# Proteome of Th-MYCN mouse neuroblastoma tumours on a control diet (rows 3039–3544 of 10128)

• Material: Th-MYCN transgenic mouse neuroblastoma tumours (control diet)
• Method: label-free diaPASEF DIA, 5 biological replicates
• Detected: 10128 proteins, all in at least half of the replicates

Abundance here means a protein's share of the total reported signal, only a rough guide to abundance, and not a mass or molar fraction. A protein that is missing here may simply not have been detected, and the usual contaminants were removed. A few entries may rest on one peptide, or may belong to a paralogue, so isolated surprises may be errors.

symbol	protein name	amount (ppm)	found in
Septin6	Septin-6	30	5/5
Vps26c	Vacuolar protein sorting-associated protein 26C	30	5/5
Irgq	Immunity-related GTPase family Q protein	30	5/5
Smyd5	Protein-lysine N-trimethyltransferase SMYD5	30	5/5
Rbm19	Probable RNA-binding protein 19	30	5/5
Rab13	Ras-related protein Rab-13	30	5/5
Mark3	MAP/microtubule affinity-regulating kinase 3	30	5/5
Fbll1	RNA 2'-O-methyltransferase FBLL1	30	5/5
Brox	BRO1 domain-containing protein BROX	30	5/5
Wdr33	pre-mRNA 3' end processing protein WDR33	30	5/5
Znf622	Cytoplasmic 60S subunit biogenesis factor ZNF622	30	5/5
Pcyox1	Prenylcysteine oxidase 1	30	5/5
Znf512	Zinc finger protein 512	30	5/5
Cryab	Alpha-crystallin B chain	30	5/5
Lpp	Lipoma-preferred partner homolog	30	5/5
Cd9	CD9 antigen	30	5/5
Dhrs4	Dehydrogenase/reductase SDR family member 4	30	5/5
Pik3r1	Phosphatidylinositol 3-kinase regulatory subunit alpha	30	5/5
Fkbp10	Peptidyl-prolyl cis-trans isomerase FKBP10	30	5/5
Mapk14	Mitogen-activated protein kinase 14	30	5/5
Rassf4	Ras association domain-containing protein 4	30	5/5
Mrpl23	Large ribosomal subunit protein uL23m	30	5/5
Agap1	Arf-GAP with GTPase, ANK repeat and PH domain-containing protein 1	30	5/5
Gba1	Lysosomal acid glucosylceramidase	30	5/5
Dnajb5	DnaJ homolog subfamily B member 5	30	5/5
Hyi		30	5/5
Epb41l2	Band 4.1-like protein 2	30	5/5
Pacs1	Phosphofurin acidic cluster sorting protein 1	30	5/5
Taok3	Serine/threonine-protein kinase TAO3	30	5/5
Ccdc9	Coiled-coil domain-containing protein 9	30	5/5
Phip	PH-interacting protein	30	5/5
Stk26	Serine/threonine-protein kinase 26	30	5/5
Rab34	Ras-related protein Rab-34	30	5/5
Cpn2	Carboxypeptidase N subunit 2	30	5/5
Orm1	Alpha-1-acid glycoprotein 1	30	5/5
Hmgcl	Hydroxymethylglutaryl-CoA lyase, mitochondrial	30	5/5
Pde6d	Retinal rod rhodopsin-sensitive cGMP 3',5'-cyclic phosphodiesterase subunit delta	30	5/5
Vgf	Neurosecretory protein VGF	30	5/5
Ubxn6	UBX domain-containing protein 6	30	5/5
Psme3ip1	PSME3-interacting protein	30	5/5
Mrpl2	Large ribosomal subunit protein uL2m	30	5/5
Mup2	Major urinary protein 2	30	5/5
Pls3	Plastin-3	30	5/5
Ltv1	Protein LTV1 homolog	30	5/5
Naa40	N-alpha-acetyltransferase 40	30	5/5
Gtf2a1	Transcription initiation factor IIA subunit 1	30	5/5
Lmf2	Lipase maturation factor 2	30	5/5
Ppp1r9b	Neurabin-2	30	5/5
Anapc7	Anaphase-promoting complex subunit 7	30	5/5
Atp13a1	Endoplasmic reticulum transmembrane helix translocase	30	5/5
Trim32	E3 ubiquitin-protein ligase TRIM32	29	5/5
Dysf	Dysferlin	29	5/5
Atad2b	ATPase family, AAA domain containing 2B	29	5/5
Rab3gap2	RAB3 GTPase activating protein subunit 2	29	5/5
Ak6	Adenylate kinase isoenzyme 6	29	5/5
Bcat2	Branched-chain-amino-acid aminotransferase, mitochondrial	29	5/5
Arfip2	Arfaptin-2	29	5/5
Tmem205	Transmembrane protein 205	29	5/5
Fbxw8	F-box/WD repeat-containing protein 8	29	5/5
Ints11	Integrator complex subunit 11	29	5/5
Gm11444		29	5/5
Gpkow	G-patch domain and KOW motifs-containing protein	29	5/5
Ppp2cb	Serine/threonine-protein phosphatase 2A catalytic subunit beta isoform	29	5/5
Rmdn3	Regulator of microtubule dynamics protein 3	29	5/5
Cnn2	Calponin-2	29	5/5
Armc8	Armadillo repeat-containing protein 8	29	5/5
Gak	Cyclin-G-associated kinase	29	5/5
Macrod1	ADP-ribose glycohydrolase MACROD1	29	5/5
Xrcc1	DNA repair protein XRCC1	29	5/5
Ddx41	Probable ATP-dependent RNA helicase DDX41	29	5/5
Krt19	Keratin, type I cytoskeletal 19	29	5/5
Prim1	DNA primase small subunit	29	5/5
Chtf18	Chromosome transmission fidelity protein 18 homolog	29	5/5
Acad8	Isobutyryl-CoA dehydrogenase, mitochondrial	29	5/5
Oxa1l	Mitochondrial inner membrane protein OXA1L	29	5/5
Pmvk	Phosphomevalonate kinase	29	5/5
Rab6b	Ras-related protein Rab-6B	29	5/5
Paox	Peroxisomal N(1)-acetyl-spermine/spermidine oxidase	29	5/5
Lrp5	Low-density lipoprotein receptor-related protein 5	29	5/5
Gipc1	PDZ domain-containing protein GIPC1	29	5/5
Nfu1	NFU1 iron-sulfur cluster scaffold homolog, mitochondrial	29	5/5
Kdm3b	Lysine-specific demethylase 3B	29	5/5
Ddx10	Probable ATP-dependent RNA helicase DDX10	29	5/5
Ppp4r1	Serine/threonine-protein phosphatase 4 regulatory subunit 1	29	5/5
Ung	Uracil-DNA glycosylase	29	5/5
Exosc4	Exosome complex component RRP41	29	5/5
Pum1	Pumilio homolog 1	29	5/5
Vps11	Vacuolar protein sorting-associated protein 11 homolog	29	5/5
Slc25a10	Mitochondrial dicarboxylate carrier	29	5/5
Rrp15	RRP15-like protein	29	5/5
Mrpl11	Large ribosomal subunit protein uL11m	29	5/5
Cdkn1b	Cyclin-dependent kinase inhibitor 1B	29	5/5
Cbl	E3 ubiquitin-protein ligase CBL	29	5/5
Mfap4	Microfibril-associated glycoprotein 4	29	5/5
Cfap58	Cilia- and flagella-associated protein 58	29	5/5
Klc2	Kinesin light chain	29	5/5
Mrpl53	Large ribosomal subunit protein mL53	29	5/5
Galc	Galactocerebrosidase	29	5/5
Inpp5d	Phosphatidylinositol 3,4,5-trisphosphate 5-phosphatase 1	29	5/5
Qtrt2	Queuine tRNA-ribosyltransferase accessory subunit 2	29	5/5
Gatm	Glycine amidinotransferase, mitochondrial	29	5/5
Terf2	Telomeric repeat-binding factor 2	29	5/5
Rif1	Telomere-associated protein RIF1	29	5/5
Dnajc11	DnaJ homolog subfamily C member 11	29	5/5
Mtmr2	Phosphatidylinositol-3,5-bisphosphate 3-phosphatase MTMR2	29	5/5
Ppif	Peptidyl-prolyl cis-trans isomerase F, mitochondrial	29	5/5
Dhdh	Trans-1,2-dihydrobenzene-1,2-diol dehydrogenase	28	5/5
C8b	Complement component C8 beta chain	28	5/5
Morc2a	ATPase MORC2A	28	5/5
Atp6v1f	V-type proton ATPase subunit F	28	5/5
Cwf19l1	CWF19-like protein 1	28	5/5
Kin	DNA/RNA-binding protein KIN17	28	5/5
Alg8	Dolichyl pyrophosphate Glc1Man9GlcNAc2 alpha-1,3-glucosyltransferase	28	5/5
Bcs1l	Mitochondrial chaperone BCS1	28	5/5
Rock2	Rho-associated protein kinase 2	28	5/5
Vps53	Vacuolar protein sorting-associated protein 53 homolog	28	5/5
Pik3c3	Phosphatidylinositol 3-kinase catalytic subunit type 3	28	5/5
Nsdhl	Sterol-4-alpha-carboxylate 3-dehydrogenase, decarboxylating	28	5/5
Zbtb8os	Protein archease	28	5/5
Zdhhc17	Palmitoyltransferase ZDHHC17	28	5/5
Wnk1	Serine/threonine-protein kinase WNK1	28	5/5
Cd44	CD44 antigen	28	5/5
Tmco1	Calcium load-activated calcium channel	28	5/5
Vti1b	Vesicle transport through interaction with t-SNAREs homolog 1B	28	5/5
Ncapg2	Condensin-2 complex subunit G2	28	5/5
Q91V76	Ester hydrolase C11orf54 homolog	28	5/5
Aldh3a2	Aldehyde dehydrogenase family 3 member A2	28	5/5
Ppp2r5c	Serine/threonine-protein phosphatase 2A 56 kDa regulatory subunit gamma isoform	28	5/5
Sacm1l	Phosphatidylinositol-3-phosphatase SAC1	28	5/5
Rbm28	RNA-binding protein 28	28	5/5
Crebbp	Histone lysine acetyltransferase CREBBP	28	5/5
Iap	IgE-binding protein	28	5/5
Abhd10	Palmitoyl-protein thioesterase ABHD10, mitochondrial	28	5/5
Cetn2	Centrin-2	28	5/5
Ppp1r9a	Neurabin-1	28	5/5
Esyt2	Extended synaptotagmin-2	28	5/5
Arid2	AT-rich interactive domain-containing protein 2	28	5/5
Ankfy1	Rabankyrin-5	28	5/5
Pithd1	PITH domain-containing protein 1	28	5/5
Trappc12	Trafficking protein particle complex subunit 12	28	5/5
Fkbp9	Peptidyl-prolyl cis-trans isomerase FKBP9	28	5/5
Serpind1	Heparin cofactor 2	28	5/5
Nme3	Nucleoside diphosphate kinase 3	28	5/5
Tmem65	Transmembrane protein 65	28	5/5
Ehmt2	Histone-lysine N-methyltransferase EHMT2	28	5/5
Galnt2	Polypeptide N-acetylgalactosaminyltransferase 2	28	5/5
Fbp1	Fructose-1,6-bisphosphatase 1	28	5/5
Tsr2	Pre-rRNA-processing protein TSR2 homolog	28	5/5
Ecm1	Extracellular matrix protein 1	28	5/5
Acadsb	Short/branched chain specific acyl-CoA dehydrogenase, mitochondrial	28	5/5
Eed	Polycomb protein EED	28	5/5
Tfam	Transcription factor A, mitochondrial	28	5/5
Dhx16	Pre-mRNA-splicing factor ATP-dependent RNA helicase DHX16	28	5/5
Tmod2	Tropomodulin-2	28	5/5
As3mt	Arsenite methyltransferase	28	5/5
Babam2	BRISC and BRCA1-A complex member 2	28	5/5
Znf142	Zinc finger protein 142	28	5/5
Efl1	Elongation factor-like GTPase 1	28	5/5
Ergic3	Endoplasmic reticulum-Golgi intermediate compartment protein 3	28	5/5
Ints5	Integrator complex subunit 5	28	5/5
Osbpl9	Oxysterol-binding protein-related protein 9	28	5/5
Znrd2	Protein ZNRD2	28	5/5
Slc38a1	Sodium-coupled neutral amino acid symporter 1	28	5/5
Ttc5	Tetratricopeptide repeat protein 5	28	5/5
Pus10	tRNA pseudouridine synthase Pus10	28	5/5
Gns	N-acetylglucosamine-6-sulfatase	28	5/5
Polr1d	Polymerase (RNA) I polypeptide D	28	5/5
Cdc40	Pre-mRNA-processing factor 17	28	5/5
Nova1	RNA-binding protein Nova-1	28	5/5
Csrp2	Cysteine and glycine-rich protein 2	28	5/5
Nop10	H/ACA ribonucleoprotein complex subunit 3	28	5/5
Cyb5r4	Cytochrome b5 reductase 4	28	5/5
Ndufb1	NADH dehydrogenase [ubiquinone] 1 beta subcomplex subunit 1	28	5/5
Ube2s	Ubiquitin-conjugating enzyme E2 S	27	5/5
Tars3	Threonine--tRNA ligase 2, cytoplasmic	27	5/5
Bud23	18S rRNA (guanine-N(7))-methyltransferase	27	5/5
Qrich1	Glutamine-rich 1	27	5/5
Orc2	Origin recognition complex subunit 2	27	5/5
S100a11	Protein S100-A11	27	5/5
Jmjd6	Bifunctional arginine demethylase and lysyl-hydroxylase JMJD6	27	5/5
Isca2	Iron-sulfur cluster assembly 2 homolog, mitochondrial	27	5/5
5730455P16Rik	Protein Njmu-R1	27	5/5
Elapor2	Endosome/lysosome-associated apoptosis and autophagy regulator family member 2	27	5/5
Glmn	Glomulin	27	5/5
Pde3a	cGMP-inhibited 3',5'-cyclic phosphodiesterase 3A	27	5/5
Suz12	Polycomb protein Suz12	27	5/5
Ash2l	Set1/Ash2 histone methyltransferase complex subunit ASH2	27	5/5
Senp3	Sentrin-specific protease 3	27	5/5
Sqle	Squalene monooxygenase	27	5/5
Nop9	Nucleolar protein 9	27	5/5
Gtf2f1	General transcription factor IIF subunit 1	27	5/5
Polr3b	DNA-directed RNA polymerase III subunit RPC2	27	5/5
Gatd1	Glutamine amidotransferase-like class 1 domain-containing protein 1	27	5/5
Kif22	Kinesin-like protein KIF22	27	5/5
Vcam1	Vascular cell adhesion protein 1	27	5/5
Ccnb1	G2/mitotic-specific cyclin-B1	27	5/5
Parva	Alpha-parvin	27	5/5
Ciao2b	Cytosolic iron-sulfur assembly component 2B	27	5/5
Nup35	Nucleoporin NUP35	27	5/5
Commd4	COMM domain-containing protein 4	27	5/5
Cog7	Conserved oligomeric Golgi complex subunit 7	27	5/5
Ralgapb	Ral GTPase-activating protein subunit beta	27	5/5
Mrps25	Small ribosomal subunit protein mS25	27	5/5
Men1	Menin	27	5/5
Snx4	Sorting nexin-4	27	5/5
Sap18		27	5/5
Sh3pxd2b	SH3 and PX domain-containing protein 2B	27	5/5
Mia3	Transport and Golgi organization protein 1 homolog	27	5/5
Nxn	Nucleoredoxin	27	5/5
Brd2	Bromodomain-containing protein 2	27	5/5
Tmem41b	Transmembrane protein 41B	27	5/5
Wdr55	WD repeat-containing protein 55	27	5/5
Opa1	Dynamin-like GTPase OPA1, mitochondrial	27	5/5
Pcyt1a	Choline-phosphate cytidylyltransferase A	27	5/5
Myo18a	Unconventional myosin-XVIIIa	27	5/5
Mrpl44	Large ribosomal subunit protein mL44	27	5/5
Agfg1	Arf-GAP domain and FG repeat-containing protein 1	27	5/5
Slc7a14	Solute carrier family 7 member 14	27	5/5
Eif4e2	Eukaryotic translation initiation factor 4E type 2	27	5/5
Zmym4	Zinc finger MYM-type protein 4	27	5/5
Mcu	Calcium uniporter protein, mitochondrial	27	5/5
Tbl2	Transducin beta-like protein 2	27	5/5
Thoc6	THO complex subunit 6 homolog	27	5/5
Pofut2	GDP-fucose protein O-fucosyltransferase 2	27	5/5
Vwa8	von Willebrand factor A domain-containing protein 8	27	5/5
Ndufaf4	NADH dehydrogenase [ubiquinone] 1 alpha subcomplex assembly factor 4	27	5/5
Mrpl24	Large ribosomal subunit protein uL24m	27	5/5
Ttc4	Tetratricopeptide repeat protein 4	27	5/5
Tppp3	Tubulin polymerization-promoting protein family member 3	27	5/5
Rock1	Rho-associated protein kinase 1	27	5/5
Ephx1	Epoxide hydrolase 1	27	5/5
Nrp2	Neuropilin-2	27	5/5
Scrn1	Secernin-1	27	5/5
Prmt3	Protein arginine N-methyltransferase 3	27	5/5
Apobec2	C->U-editing enzyme APOBEC-2	27	5/5
Kras	GTPase KRas	27	5/5
Atp2b1	Plasma membrane calcium-transporting ATPase 1	27	5/5
Hmgn5	High mobility group nucleosome-binding domain-containing protein 5	27	5/5
Toe1	Target of EGR1 protein 1	27	5/5
Ssbp1	Single-stranded DNA-binding protein	27	5/5
Nr2f2	COUP transcription factor 2	27	5/5
Ifitm2	Interferon-induced transmembrane protein 2	27	5/5
Dda1	DET1- and DDB1-associated protein 1	27	5/5
Mrpl1	Large ribosomal subunit protein uL1m	27	5/5
Ric8b	Chaperone Ric-8B	27	5/5
Cfi	Complement factor I	27	5/5
Mcrip1	Mapk-regulated corepressor-interacting protein 1	27	5/5
Katna1	Katanin p60 ATPase-containing subunit A1	27	5/5
Matn2		27	5/5
Maz	Myc-associated zinc finger protein	27	5/5
Steap3	Metalloreductase STEAP3	27	5/5
Rnf2	E3 ubiquitin-protein ligase RING2	27	5/5
Dpp7	Dipeptidyl peptidase 2	27	5/5
Atxn2	Ataxin 2	27	5/5
Pola1	DNA polymerase alpha catalytic subunit	27	5/5
Mtatp6	ATP synthase F(0) complex subunit a	27	5/5
Acp5	Tartrate-resistant acid phosphatase type 5	26	5/5
Cryz	Quinone oxidoreductase	26	5/5
Dpm3	Dolichol-phosphate mannosyltransferase subunit 3	26	5/5
Rpia	Ribose-5-phosphate isomerase	26	5/5
Hck	Tyrosine-protein kinase HCK	26	5/5
Rabggtb	Geranylgeranyl transferase type-2 subunit beta	26	5/5
Klhl13	Kelch-like protein 13	26	5/5
Galnt7	N-acetylgalactosaminyltransferase 7	26	5/5
Nt5c3a	Cytosolic 5'-nucleotidase 3A	26	5/5
Pih1d1	PIH1 domain-containing protein 1	26	5/5
Slc35b1	Solute carrier family 35 member B1	26	5/5
Gcat	2-amino-3-ketobutyrate coenzyme A ligase, mitochondrial	26	5/5
Nsd2	Histone-lysine N-methyltransferase NSD2	26	5/5
Dock9	Dedicator of cytokinesis protein 9	26	5/5
Supt4h1a/Supt4h1b	Transcription elongation factor SPT4-A	26	5/5
Vps33a	Vacuolar protein sorting-associated protein 33A	26	5/5
Prcp	Lysosomal Pro-X carboxypeptidase	26	5/5
Antkmt	Adenine nucleotide translocase lysine N-methyltransferase	26	5/5
Fam114a2	Protein FAM114A2	26	5/5
Wnt6	Protein Wnt-6	26	5/5
Chmp1b2	Charged multivesicular body protein 1B2	26	5/5
Gatad2b	Transcriptional repressor p66-beta	26	5/5
Sec24b	SEC24 homolog B, COPII coat complex component	26	5/5
Ddx49	Probable ATP-dependent RNA helicase DDX49	26	5/5
Ccnd1	G1/S-specific cyclin-D1	26	5/5
Tro	Melanoma-associated antigen D1	26	5/5
Tigar	Fructose-2,6-bisphosphatase TIGAR	26	5/5
Irag1	Inositol 1,4,5-triphosphate receptor associated 1	26	4/5
Urb1	URB1 ribosome biogenesis 1 homolog (S. cerevisiae)	26	5/5
Dcun1d1	DCN1-like protein 1	26	5/5
Prkaa1	5'-AMP-activated protein kinase catalytic subunit alpha-1	26	5/5
Pelo	Protein pelota homolog	26	5/5
Psph	Phosphoserine phosphatase	26	5/5
Stn1	CST complex subunit STN1	26	5/5
Rusf1	RUS family member 1	26	5/5
Ppil2	RING-type E3 ubiquitin-protein ligase PPIL2	26	5/5
Utp25	U3 small nucleolar RNA-associated protein 25 homolog	26	5/5
Pclaf	PCNA-associated factor	26	5/5
Cds2	Phosphatidate cytidylyltransferase 2	26	5/5
Nop53	Ribosome biogenesis protein NOP53	26	5/5
Bckdk	Branched-chain alpha-ketoacid dehydrogenase kinase	26	5/5
Foxk1	Forkhead box protein K1	26	5/5
Armcx3	Armadillo repeat-containing X-linked protein 3	26	5/5
Pogz	Pogo transposable element with ZNF domain	26	5/5
Arfgap1	ADP-ribosylation factor GTPase-activating protein 1	26	5/5
Emp3	Epithelial membrane protein 3	26	5/5
Ddx20	Probable ATP-dependent RNA helicase DDX20	26	5/5
Eipr1	EARP and GARP complex-interacting protein 1	26	5/5
Kctd15	BTB/POZ domain-containing protein KCTD15	26	5/5
Znf428	Zinc finger protein 428	26	5/5
Dph1	2-(3-amino-3-carboxypropyl)histidine synthase subunit 1	26	5/5
Pi4ka	Phosphatidylinositol 4-kinase alpha	26	5/5
Abat	4-aminobutyrate aminotransferase, mitochondrial	26	5/5
Snap23	Synaptosomal-associated protein 23	26	5/5
Pgm3	Phosphoacetylglucosamine mutase	26	5/5
Eri3	ERI1 exoribonuclease 3	26	5/5
Smad1	Mothers against decapentaplegic homolog 1	26	5/5
Atp6ap1	V-type proton ATPase subunit S1	26	5/5
Sh3glb2	Endophilin-B2	26	5/5
Amfr	E3 ubiquitin-protein ligase AMFR	26	5/5
Emb	Embigin	26	5/5
Ssna1	Microtubule nucleation factor SSNA1	26	5/5
Ahsa2	Activator of 90 kDa heat shock protein ATPase homolog 2	26	5/5
Seh1l	Nucleoporin SEH1	26	5/5
Neb	Nebulin	26	5/5
Xdh	Xanthine dehydrogenase/oxidase	26	5/5
Cdca7l	Cell division cycle-associated 7-like protein	26	5/5
Naa20	N-alpha-acetyltransferase 20	26	5/5
Tollip	Toll-interacting protein	26	5/5
Pon3	Serum paraoxonase/lactonase 3	26	5/5
Nol7	U3 small nucleolar RNA-associated protein NOL7	26	5/5
Tbl1xr1	F-box-like/WD repeat-containing protein TBL1XR1	26	5/5
Cdc27	Cell division cycle protein 27 homolog	25	5/5
Chchd6	MICOS complex subunit Mic25	25	5/5
Tspo	Translocator protein	25	5/5
Ube2q1	Ubiquitin-conjugating enzyme E2 Q1	25	5/5
Pck2	Phosphoenolpyruvate carboxykinase [GTP], mitochondrial	25	5/5
Sirt5	NAD-dependent protein deacylase sirtuin-5, mitochondrial	25	5/5
Ap1s2	AP-1 complex subunit sigma-2	25	5/5
Celf1	CUGBP Elav-like family member 1	25	5/5
Sorbs1	Sorbin and SH3 domain-containing protein 1	25	5/5
Dhodh	Dihydroorotate dehydrogenase (quinone), mitochondrial	25	5/5
Fn3krp	Ketosamine-3-kinase	25	5/5
Tmsb10	Thymosin beta-10	25	5/5
Mtres1	Mitochondrial transcription rescue factor 1	25	5/5
Pole	DNA polymerase epsilon catalytic subunit A	25	5/5
Nenf	Neudesin	25	5/5
Cript	Cysteine-rich PDZ-binding protein	25	5/5
Mrps17	Small ribosomal subunit protein uS17m	25	5/5
Mepce	7SK snRNA methylphosphate capping enzyme	25	5/5
Nde1	Nuclear distribution protein nudE homolog 1	25	5/5
Igfbp7	Insulin-like growth factor-binding protein 7	25	5/5
Sirpa	Tyrosine-protein phosphatase non-receptor type substrate 1	25	5/5
Gne	Bifunctional UDP-N-acetylglucosamine 2-epimerase/N-acetylmannosamine kinase	25	5/5
Erich6b	Glutamate rich 6B	25	5/5
Rnf214	RING finger protein 214	25	5/5
Nap1l5	Nucleosome assembly protein 1-like 5	25	5/5
Scyl1	N-terminal kinase-like protein	25	5/5
Wdfy1	WD repeat and FYVE domain-containing protein 1	25	5/5
Prps1l1	ribose-phosphate diphosphokinase	25	5/5
Dip2a	Disco interacting protein 2 homolog A	25	5/5
Rnf123	E3 ubiquitin-protein ligase RNF123	25	5/5
Erc1	ELKS/RAB6-interacting/CAST family member 1	25	5/5
Ethe1	Persulfide dioxygenase ETHE1, mitochondrial	25	5/5
Mapk10	Stress-activated protein kinase JNK	25	5/5
Rnf40	E3 ubiquitin-protein ligase BRE1B	25	5/5
Map2k2	Dual specificity mitogen-activated protein kinase kinase 2	25	5/5
Lrrc57	Leucine-rich repeat-containing protein 57	25	5/5
Cers2	Ceramide synthase 2	25	5/5
Slmap	Sarcolemmal membrane-associated protein	25	5/5
Vps72	Vacuolar protein sorting-associated protein 72 homolog	25	5/5
Dpcd	Protein DPCD	25	5/5
Hpcal1	Hippocalcin-like protein 1	25	5/5
Slc16a10	Monocarboxylate transporter 10	25	5/5
Ell	RNA polymerase II elongation factor ELL	25	5/5
Wasf1	Actin-binding protein WASF1	25	5/5
Rbm33	RNA-binding protein 33	25	5/5
Agpat1	1-acyl-sn-glycerol-3-phosphate acyltransferase	25	5/5
Mecp2	Methyl-CpG-binding protein 2	25	5/5
Mrps31	Small ribosomal subunit protein mS31	25	5/5
Snap29	Synaptosomal-associated protein 29	25	5/5
Agap3	Arf-GAP with GTPase, ANK repeat and PH domain-containing protein 3	25	5/5
Spryd4	SPRY domain-containing protein 4	25	5/5
Golga3	Golgin A3	25	5/5
Tmem35a	Novel acetylcholine receptor chaperone	25	5/5
Cept1	Choline/ethanolaminephosphotransferase 1	25	5/5
Ppp1r10	Serine/threonine-protein phosphatase 1 regulatory subunit 10	25	5/5
Znf598	E3 ubiquitin-protein ligase ZNF598	25	5/5
Mrps7	Small ribosomal subunit protein uS7m	25	5/5
Cdc42bpb	Serine/threonine-protein kinase MRCK beta	25	5/5
Prmt7	Protein arginine N-methyltransferase 7	25	5/5
Nufip2	FMR1-interacting protein NUFIP2	25	5/5
C8a	Complement component C8 alpha chain	25	5/5
Flot1	Flotillin-1	25	5/5
Rptor	Regulatory-associated protein of mTOR	25	5/5
Rab23	Ras-related protein Rab-23	25	5/5
Ubr1	E3 ubiquitin-protein ligase UBR1	25	5/5
Kif15	Kinesin-like protein KIF15	25	5/5
Gbp2b	Guanylate binding protein 1	25	5/5
Aspscr1	Tether containing UBX domain for GLUT4	25	5/5
Arid1b	AT-rich interactive domain-containing protein 1B	25	5/5
Ube2q2	Ubiquitin-conjugating enzyme E2 Q2	25	5/5
Cnpy3	Protein canopy homolog 3	25	5/5
Cnn1	Calponin-1	25	5/5
Bcr	Breakpoint cluster region protein	25	5/5
Stag2	Cohesin subunit SA-2	24	5/5
Reps1	RalBP1-associated Eps domain-containing protein 1	24	5/5
Pex5	Peroxisomal targeting signal 1 receptor	24	5/5
Surf4	Surfeit locus protein 4	24	5/5
Col12a1	Collagen alpha-1(XII) chain	24	5/5
Ube4a	Ubiquitin conjugation factor E4	24	5/5
Trmt6	tRNA (adenine(58)-N(1))-methyltransferase non-catalytic subunit TRM6	24	5/5
Csad	Cysteine sulfinic acid decarboxylase	24	5/5
Parg	Poly(ADP-ribose) glycohydrolase	24	5/5
Hid1	Protein HID1	24	5/5
Rab3d	Ras-related protein Rab-3D	24	5/5
Caap1	Caspase activity and apoptosis inhibitor 1	24	5/5
Prkrip1	PRKR-interacting protein 1	24	5/5
Mpeg1	Macrophage-expressed gene 1 protein	24	5/5
Rfx1	MHC class II regulatory factor RFX1	24	5/5
Mrps2	Small ribosomal subunit protein uS2m	24	5/5
Ptprd	Receptor-type tyrosine-protein phosphatase delta	24	5/5
Akap8	A-kinase anchor protein 8	24	5/5
Thyn1	Thymocyte nuclear protein 1	24	5/5
Stam	Signal transducing adapter molecule 1	24	5/5
Actl11	Actin-like 11	24	5/5
Stk39	STE20/SPS1-related proline-alanine-rich protein kinase	24	5/5
Spast	Spastin	24	5/5
Trio	Triple functional domain protein	24	5/5
Pou2f1	POU domain, class 2, transcription factor 1	24	5/5
Erg28	Ergosterol biosynthetic protein 28 homolog	24	5/5
Vma22	Vacuolar ATPase assembly protein VMA22	24	5/5
Hras	GTPase HRas	24	5/5
Chd8	Chromodomain-helicase-DNA-binding protein 8	24	5/5
Thtpa	Thiamine-triphosphatase	24	5/5
Polr2i	DNA-directed RNA polymerase II subunit RPB9	24	5/5
Ndufa3	NADH dehydrogenase [ubiquinone] 1 alpha subcomplex subunit 3	24	5/5
Hecw1	E3 ubiquitin-protein ligase HECW1	24	5/5
Mettl13	eEF1A lysine and N-terminal methyltransferase	24	5/5
Stx1b	Syntaxin-1B	24	5/5
Nherf1	Na(+)/H(+) exchange regulatory cofactor NHE-RF1	24	5/5
Txnrd2	Thioredoxin reductase 2, mitochondrial	24	5/5
Ppil4	Peptidyl-prolyl cis-trans isomerase-like 4	24	5/5
Elp6	Elongator complex protein 6	24	5/5
Kif13b	Kinesin family member 13B	24	5/5
Ier3ip1	Immediate early response 3-interacting protein 1	24	5/5
Spc25	Kinetochore protein Spc25	24	5/5
Brd1	Bromodomain-containing protein 1	24	5/5
Cast	Calpastatin	24	5/5
Stat5a	Signal transducer and activator of transcription 5A	24	5/5
Myof	Myoferlin	24	5/5
Kdsr	3-ketodihydrosphingosine reductase	24	5/5
Nucks1	Nuclear ubiquitous casein and cyclin-dependent kinase substrate 1	24	5/5
Ciz1	CDKN1A interacting zinc finger protein 1	24	5/5
Utp11	Probable U3 small nucleolar RNA-associated protein 11	24	5/5
Rabif	Guanine nucleotide exchange factor MSS4	24	5/5
Map1a	Microtubule-associated protein 1A	24	5/5
Scrn2	Secernin-2	24	5/5
Ppp6r1	Serine/threonine-protein phosphatase 6 regulatory subunit 1	24	5/5
Ptgr3	Prostaglandin reductase-3	24	5/5
Ints10	Integrator complex subunit 10	24	5/5
Ero1a	ERO1-like protein alpha	24	5/5
Rnf126	E3 ubiquitin-protein ligase RNF126	24	5/5
Pank4	4'-phosphopantetheine phosphatase	24	5/5
Hcfc2	Host cell factor 2	24	5/5
Ccdc25	Coiled-coil domain-containing protein 25	24	5/5
Cnpy4	Protein canopy homolog 4	24	5/5
Os9	Protein OS-9	24	5/5
Dnajc21	DnaJ homolog subfamily C member 21	24	5/5
Zc3h14	Zinc finger CCCH domain-containing protein 14	24	5/5
Med14	Mediator of RNA polymerase II transcription subunit 14	24	5/5
Trp53rka	non-specific serine/threonine protein kinase	24	5/5
Hgs	Hepatocyte growth factor-regulated tyrosine kinase substrate	24	5/5
Cog5	Conserved oligomeric Golgi complex subunit 5	24	5/5
Shoc2	Leucine-rich repeat protein SHOC-2	24	5/5
Kif1b	Kinesin-like protein KIF1B	24	5/5
Csnk1d	Casein kinase I isoform delta	24	5/5
Dcaf1	DDB1- and CUL4-associated factor 1	24	5/5
Polr3f	DNA-directed RNA polymerase III subunit RPC6	24	5/5
Ago2	Protein argonaute-2	24	5/5
Ankle2	Ankyrin repeat and LEM domain-containing protein 2	24	5/5
Fbxo3	F-box only protein 3	24	5/5
Plin2	Perilipin-2	24	5/5
Galnt1	Polypeptide N-acetylgalactosaminyltransferase 1	24	5/5
Smyd2	N-lysine methyltransferase SMYD2	24	5/5
Rabgap1	Rab GTPase-activating protein 1	24	5/5
Cmss1	Protein CMSS1	24	5/5
Ppp6c	Serine/threonine-protein phosphatase 6 catalytic subunit	24	5/5
Uri1	Unconventional prefoldin RPB5 interactor	24	5/5
Ngp	Neutrophilic granule protein	24	5/5
Armc6	Armadillo repeat-containing protein 6	24	5/5
Fxyd1	Phospholemman	24	5/5
Zyx	Zyxin	24	5/5
Pdcd4	Programmed cell death protein 4	24	5/5
Taf9	Transcription initiation factor TFIID subunit 9	24	5/5
Rela	Transcription factor p65	24	5/5
Pdlim7	PDZ and LIM domain protein 7	24	5/5
Knstrn	Small kinetochore-associated protein	23	5/5
Pam	Peptidyl-glycine alpha-amidating monooxygenase	23	5/5
Camsap1	Calmodulin regulated spectrin-associated protein 1	23	5/5
Tnnc2	Troponin C, skeletal muscle	23	5/5
Mrpl10	Large ribosomal subunit protein uL10m	23	5/5
Ppp4r2	Serine/threonine-protein phosphatase 4 regulatory subunit 2	23	5/5
Mrpl3	Large ribosomal subunit protein uL3m	23	5/5
Kgd4	Alpha-ketoglutarate dehydrogenase component 4	23	5/5
Ythdc1	YTH domain-containing protein 1	23	5/5
Sf3b5	Splicing factor 3B subunit 5	23	5/5
Fam120c	Constitutive coactivator of PPAR-gamma-like protein 2	23	5/5
Wasl	Actin nucleation-promoting factor WASL	23	5/5
Prpf38b	Pre-mRNA-splicing factor 38B	23	5/5